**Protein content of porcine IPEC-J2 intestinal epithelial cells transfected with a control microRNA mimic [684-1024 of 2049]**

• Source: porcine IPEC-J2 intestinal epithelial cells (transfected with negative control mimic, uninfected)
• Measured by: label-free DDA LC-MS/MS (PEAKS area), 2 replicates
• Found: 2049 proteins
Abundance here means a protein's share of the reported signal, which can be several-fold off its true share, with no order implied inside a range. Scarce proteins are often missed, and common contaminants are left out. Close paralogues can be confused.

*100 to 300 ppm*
• ABCF1 ATP-binding cassette sub-family F member 1
• ACADS Short-chain-specific acyl-CoA dehydrogenase mitochondrial
• ACSF2 Acyl-CoA synthetase family member 2
• AHSA1 Activator of HSP90 ATPase activity 1
• AIFM1 Apoptosis inducing factor mitochondria associated 1
• ALDH3A2 Aldehyde dehydrogenase 3 family member A2
• AP3B1 AP-3 complex subunit beta
• ARPC4 Actin-related protein 2/3 complex subunit 4
• BASP1 Uncharacterized protein
• BUB3 BUB3 mitotic checkpoint protein
• CAD Aspartate carbamoyltransferase
• CASP3 Caspase-3
• CAVIN1 Caveolae associated protein 1
• CDC5L Cell division cycle 5 like
• CERT1 Ceramide transfer protein
• CHD4 DNA helicase
• CNBP CCHC-type zinc finger nucleic acid binding protein
• COX4I1 Cytochrome c oxidase subunit 4
• COX5A Cytochrome c oxidase polypeptide Va
• CSDE1 Cold shock domain containing E1
• CTSA Carboxypeptidase
• CTSC Cathepsin C
• CYFIP2 Cytoplasmic FMR1-interacting protein
• DAZAP1 Uncharacterized protein
• DDX39B Spliceosome RNA helicase DDX39B
• DNM3 Dynamin GTPase
• DSTN Destrin
• DUS3L tRNA-dihydrouridine(47) synthase
• EIF3G Eukaryotic translation initiation factor 3 subunit G
• EIF3J Eukaryotic translation initiation factor 3 subunit J
• EIF5B Eukaryotic translation initiation factor 5B
• ERP44 Endoplasmic reticulum protein 44
• EVPL Envoplakin
• FBL Fibrillarin
• GMPPB Mannose-1-phosphate guanylyltransferase catalytic subunit beta
• GORASP2 Golgi reassembly stacking protein 2
• H2AZ2 Histone H2A
• HEXA Beta-hexosaminidase
• HIBADH 3-hydroxyisobutyrate dehydrogenase mitochondrial
• HOOK3 Hook microtubule tethering protein 3
• IDE Insulin degrading enzyme
• IDH3B Isocitrate dehydrogenase
• JPT1 Jupiter microtubule associated homolog 1
• KTN1 Kinectin 1
• LAMB1 Laminin subunit beta 1
• MANF Mesencephalic astrocyte derived neurotrophic factor
• MAP1B Microtubule associated protein 1B
• MAP2K2 Protein kinase domain-containing protein
• MGMT 6-O-methylguanine-DNA methyltransferase
• MT-CO2 Cytochrome c oxidase subunit 2
• NAA15 N-alpha-acetyltransferase 15 NatA auxiliary subunit
• NAPA NSF attachment protein alpha
• NDUFB10 Complex I-PDSW
• NDUFS3 Complex I-30kD
• PABPC4 Polyadenylate-binding protein
• PDCD6 Programmed cell death 6
• PDLIM7 PDZ and LIM domain 7
• PKP2 Plakophilin 2
• POFUT1 GDP-fucose protein O-fucosyltransferase 1
• PRSS8 Serine protease 8
• PVR PVR cell adhesion molecule
• RAB14 Ras-related protein Rab-14
• RAB2A RAB2A member RAS oncogene family
• RANBP2 Uncharacterized protein
• REEP5 Receptor expression-enhancing protein
• RPL28 60S ribosomal protein L28
• RPS27A 40S ribosomal protein S27a
• RTN3 Reticulon
• SARNP SAP domain-containing ribonucleoprotein
• SEC13 GATOR complex protein SEC13
• SEC22B SEC22 vesicle-trafficking protein homolog B
• SEPTIN11 Septin
• SF3B1 Splicing factor 3B subunit 1 isoform 1
• SLC25A12 Solute carrier family 25 member 12
• SLC25A5 ADP/ATP translocase
• SLC2A1 Solute carrier family 2, facilitated glucose transporter member 1
• SMARCC1 SWI/SNF related matrix associated actin dependent regulator of chromatin subfamily c member 1
• SPR Sepiapterin reductase
• SPTBN2 Spectrin beta chain
• SRM Spermidine synthase
• SRRT Arsenite-resistance protein 2
• SSRP1 FACT complex subunit SSRP1
• STT3A Dolichyl-diphosphooligosaccharide--protein glycotransferase
• SYPL1 MARVEL domain-containing protein
• TARDBP TAR DNA-binding protein 43
• TFG Trafficking from ER to golgi regulator
• TFRC Transferrin receptor protein 1
• TMED10 Transmembrane emp24 domain-containing protein 10
• TMEM109 Transmembrane protein 109
• TMEM43 Transmembrane protein 43
• TOMM22 Mitochondrial import receptor subunit TOM22 homolog
• TOP1 DNA topoisomerase I
• TPP2 Tripeptidyl-peptidase 2
• UBE2D3 Ubiquitin-conjugating enzyme E2 D3 isoform 1
• UBE2V1 Ubiquitin conjugating enzyme E2 V1
• UNC45A Unc-45 myosin chaperone A
• UPP1 Uridine phosphorylase
• VPS26A VPS26 retromer complex component A
• ZFP36L1 ZFP36 ring finger protein like 1

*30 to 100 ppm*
• A0A5G2QPX6 PDZ domain-containing protein
• A0A5G2RE84 PDZ domain-containing protein
• ACADM Medium-chain specific acyl-CoA dehydrogenase, mitochondrial
• ACTR2 Actin related protein 2
• ADD1 Adducin 1
• ADPRS ADP-ribosylserine hydrolase
• ADRM1 Proteasomal ubiquitin receptor ADRM1 isoform 1
• ADSS2 Adenylosuccinate synthetase isozyme 2
• AFDN Afadin adherens junction formation factor
• AGFG1 Arf-GAP domain and FG repeat-containing protein 1 isoform X1
• AGPS Alkylglycerone-phosphate synthase
• ALDH2 Aldehyde dehydrogenase, mitochondrial
• AMDHD2 N-acetylglucosamine-6-phosphate deacetylase
• AMH Muellerian-inhibiting factor
• ANO6 Anoctamin
• AP1G1 AP-1 complex subunit gamma
• AP2A1 AP-2 complex subunit alpha
• AP2A2 AP-2 complex subunit alpha
• AP3M1 AP-3 complex subunit mu-1
• API5 Apoptosis inhibitor 5
• APOOL MICOS complex subunit
• ARG2 Arginase
• ARHGAP1 Rho GTPase activating protein 1
• ARPC1B Actin-related protein 2/3 complex subunit
• ARPC5 Actin-related protein 2/3 complex subunit 5
• ATP6V0D1 V-type proton ATPase subunit
• ATP6V1A H(+)-transporting two-sector ATPase
• ATXN2 Ataxin 2
• ATXN2L Ataxin 2 like
• BAG2 BAG cochaperone 2
• BAIAP2L1 BAR/IMD domain containing adaptor protein 2 like 1
• BID BH3-interacting domain death agonist
• CAB39 Calcium-binding protein 39
• CASP8 Caspase-8
• CBX3 Chromobox protein homolog 3 isoform X1
• CCN3 Cellular communication network factor 3
• CD44 CD44 antigen
• CFL2 Cofilin-2
• CGN Cingulin
• CHCHD3 MICOS complex subunit MIC19 isoform 2
• CLDN4 Claudin
• CLTA Clathrin light chain
• COPS3 COP9 signalosome complex subunit 3
• COPS8 COP9 signalosome complex subunit 8
• CPOX Coproporphyrinogen oxidase
• CPSF6 Cleavage and polyadenylation specificity factor subunit 6
• CRIP2 Uncharacterized protein
• CRKL CRK like proto-oncogene adaptor protein
• CTSB Cathepsin B
• CYCS Cytochrome c
• CYP51A1 Lanosterol 14-alpha demethylase
• DBN1 Drebrin 1
• DCPS m7GpppX diphosphatase
• DCTN1 Dynactin subunit 1
• DDX18 RNA helicase
• DDX19B RNA helicase
• DDX46 RNA helicase
• DEK Protein DEK
• DHDH Trans-1 2-dihydrobenzene-1 2-diol dehydrogenase
• DKC1 Dyskerin pseudouridine synthase 1
• DRG1 Developmentally-regulated GTP-binding protein 1
• DSP Desmoplakin
• DYNC1I2 Dynein cytoplasmic 1 intermediate chain 2
• ECI2 Enoyl-CoA delta isomerase 2
• EEA1 Uncharacterized protein
• EEF1E1 Eukaryotic translation elongation factor 1 epsilon-1 isoform 1
• EIF1AY Eukaryotic translation initiation factor 4C
• EIF3K Eukaryotic translation initiation factor 3 subunit K
• EIF4E Eukaryotic translation initiation factor 4E
• EMC1 ER membrane protein complex subunit 1
• ERO1A ERO1-like protein alpha
• ETFB Electron transfer flavoprotein subunit beta
• EWSR1 EWS RNA binding protein 1
• FERMT1 Fermitin family member 1
• FHL2 Four and a half LIM domains 2
• FLNA Filamin A
• GBA1 Lysosomal acid glucosylceramidase
• GDI1 Rab GDP dissociation inhibitor
• GHITM Growth hormone-inducible transmembrane protein
• GLB1 Beta-galactosidase
• GNPDA1 Glucosamine-6-phosphate isomerase
• GNS N-acetylglucosamine-6-sulfatase
• GPD1L Glycerol-3-phosphate dehydrogenase
• GPRC5C G protein-coupled receptor class C group 5 member C
• GRHPR Glyoxylate and hydroxypyruvate reductase
• GUSB Beta-glucuronidase
• HEBP1 Heme-binding protein 1
• HM13 Histocompatibility minor 13
• HMBS Hydroxymethylbilane synthase
• HMGB3 High mobility group protein B3 isoform b
• HNRNPA0 Uncharacterized protein
• HNRNPDL Heterogeneous nuclear ribonucleoprotein D-like isoform a
• HNRNPH3 Heterogeneous nuclear ribonucleoprotein H3
• HP1BP3 Heterochromatin protein 1-binding protein 3
• HSPA1L Heat shock 70 kDa protein 1-like
• HSPH1 Heat shock 110 kDa protein
• HUWE1 HECT-type E3 ubiquitin transferase
• ICAM1 Intercellular adhesion molecule 1
• IGBP1 Uncharacterized protein
• KHDRBS1 KH RNA binding domain containing signal transduction associated 1
• LAMC2 Laminin subunit gamma 2
• LIMA1 LIM domain and actin-binding protein 1
• LOC100513601 Ig-like domain-containing protein
• LOC100519675 60S ribosomal protein L35a
• LOC100522130 FAA_hydrolase domain-containing protein
• LOC100622780 Thymopoietin
• LYPLA1 Lysophospholipase 1
• MAT2B Methionine adenosyltransferase 2 subunit beta
• MATR3 Uncharacterized protein
• ME1 Malic enzyme
• METTL26 Methyltransferase like 26
• MOGS Mannosyl-oligosaccharide glucosidase
• MTDH Metadherin
• MTHFD1L Formyltetrahydrofolate synthetase
• MYH10 Myosin motor domain-containing protein
• MYH14 Myosin heavy chain 14
• MYO1D Myosin ID
• MYO6 Unconventional myosin-6
• NAXD ATP-dependent (S)-NAD(P)H-hydrate dehydratase
• NCLN Nicalin
• NCSTN Nicastrin
• NDUFV2 NADH dehydrogenase [ubiquinone] flavoprotein 2 mitochondrial
• NOP2 SAM_MT_RSMB_NOP domain-containing protein
• NPTN Neuroplastin
• NUDT21 Cleavage and polyadenylation specificity factor subunit 5
• NUDT5 ADP-sugar pyrophosphatase isoform 1
• OAT Ornithine--oxo-acid aminotransferase
• P4HA2 Procollagen-proline 4-dioxygenase
• PAFAH1B1 Platelet-activating factor acetylhydrolase IB subunit alpha
• PARD6B Par-6 family cell polarity regulator beta
• PCNP PEST proteolytic signal-containing nuclear protein
• PCYOX1 Prenylcysteine oxidase 1
• PDLIM2 PDZ and LIM domain 2
• PFKFB2 6-phosphofructo-2-kinase
• PGP Phosphoglycolate phosphatase
• PITPNB Uncharacterized protein
• PITRM1 Pitrilysin metalloproteinase 1
• PKLR Pyruvate kinase
• PLK4 Uncharacterized protein
• PLP2 MARVEL domain-containing protein
• PMPCB Mitochondrial-processing peptidase subunit beta
• PPA1 Inorganic diphosphatase
• PPME1 Protein phosphatase methylesterase 1
• PPP1CB Serine/threonine-protein phosphatase
• PPP2R2A Serine/threonine-protein phosphatase 2A 55 kDa regulatory subunit B
• PRDX4 Peroxiredoxin-4
• PREP Prolyl endopeptidase
• PRKCI Protein kinase C iota type
• PRMT1 Protein arginine methyltransferase 1
• PRMT5 Protein arginine N-methyltransferase 5
• PRPF8 Pre-mRNA processing factor 8
• PRPS1 Pribosyltran_N domain-containing protein
• PRRC1 Proline rich coiled-coil 1
• PSAT1 Phosphoserine aminotransferase
• PSMD5 26S proteasome non-ATPase regulatory subunit 5
• PSMD8 26S proteasome non-ATPase regulatory subunit 8
• PSME2 Proteasome activator complex subunit 2
• PSPH O-phosphoserine phosphohydrolase
• PTBP3 Polypyrimidine tract binding protein 3
• PTCD3 Pentatricopeptide repeat domain 3
• PTGES Glutathione transferase
• PTGES3 Prostaglandin E synthase 3
• PTRH2 Aminoacyl-tRNA hydrolase
• PURA Purine rich element binding protein A
• PYCR1 Pyrroline-5-carboxylate reductase
• PYCR3 Pyrroline-5-carboxylate reductase
• PYGB Alpha-1 4 glucan phosphorylase
• RAE1 mRNA export factor
• RANBP1 RAN binding protein 1
• RANGAP1 RanGAP1_C domain-containing protein
• RBBP7 RB binding protein 7 chromatin remodeling factor
• RBM47 RNA-binding motif protein 47
• RELA RELA proto-oncogene NF-kB subunit
• RFC2 Replication factor C subunit 2
• RFC4 Replication factor C subunit 4
• RHPN2 Rhophilin Rho GTPase binding protein 2
• RNPEP Aminopeptidase B isoform a
• RPE Ribulose-phosphate 3-epimerase
• RPL18A 60S ribosomal protein L18a
• RPS24 40S ribosomal protein S24
• RTCA RNA 3'-terminal phosphate cyclase
• RTRAF RNA transcription translation and transport factor protein
• S100A6 Protein S100
• SAE1 SUMO1 activating enzyme subunit 1
• SAMD9 SAM domain-containing protein
• SCAMP1 Secretory carrier-associated membrane protein 1
• SCARB2 Scavenger receptor class B member 2
• SCFD1 Sec1 family domain containing 1
• SCYL1 Protein kinase domain-containing protein
• SEC24A Protein transport protein Sec24A isoform 1
• SEC61A1 SEC61 translocon subunit alpha 1
• SEC63 J domain-containing protein
• SEPTIN8 Septin-8
• SERPINB1 Leukocyte elastase inhibitor
• SERPINB5 Serpin B5
• SERPINB8 Serpin B8 isoform a
• SF3A3 Splicing factor 3A subunit 3 isoform 1
• SGTA Small glutamine rich tetratricopeptide repeat containing alpha
• SH3GL1 SH3 domain containing GRB2 like 1 endophilin A2
• SNRNP70 U1 small nuclear ribonucleoprotein 70 kDa
• SNRPD2 Small nuclear ribonucleoprotein Sm D2
• SNRPD3 Small nuclear ribonucleoprotein Sm D3
• SNRPE Small nuclear ribonucleoprotein E
• SNX5 PX domain-containing protein
• SPCS2 Microsomal signal peptidase 25 kDa subunit
• SRP68 Signal recognition particle 68
• SRSF5 Serine and arginine rich splicing factor 5
• STAT1 Signal transducer and activator of transcription
• STAU1 Staufen double-stranded RNA binding protein 1
• STK24 Serine/threonine kinase 24
• STX12 Syntaxin 12
• STXBP2 Syntaxin-binding protein 2
• SUPT16H FACT complex subunit
• SURF4 Surfeit locus protein 4
• TACSTD2 Tumor-associated calcium signal transducer 2
• TBCA Tubulin-specific chaperone A
• TCEA1 Transcription elongation factor A1
• THRAP3 Thyroid hormone receptor associated protein 3
• TM9SF4 Transmembrane 9 superfamily member
• TMED4 Transmembrane p24 trafficking protein 4
• TMEM165 GDT1 family protein
• TMEM19 Ras-related protein Rab-21
• TMOD3 Tropomodulin 3
• TOMM40 Translocase of outer mitochondrial membrane 40
• TRIP10 Thyroid hormone receptor interactor 10
• TUBG1 Tubulin gamma chain
• TWF2 Twinfilin actin binding protein 2
• TYMS Thymidylate synthase
• U2AF1 Splicing factor U2AF 35 kDa subunit
• UBQLN1 Ubiquilin 1
• UBR4 Ubiquitin protein ligase E3 component n-recognin 4
• UBXN4 UBX domain protein 4
• UGDH UDP-glucose 6-dehydrogenase
• UQCRFS1 Rieske domain-containing protein
• USP7 Ubiquitin carboxyl-terminal hydrolase 7
• USP9X Ubiquitinyl hydrolase 1
• VDAC3 Voltage-dependent anion-selective channel protein 3
• VPS4B Vesicle-fusing ATPase
• VTA1 Vesicle trafficking 1
• XPO7 Exportin 7
• ZBTB22 Ig-like domain-containing protein
• ZPR1 Uncharacterized protein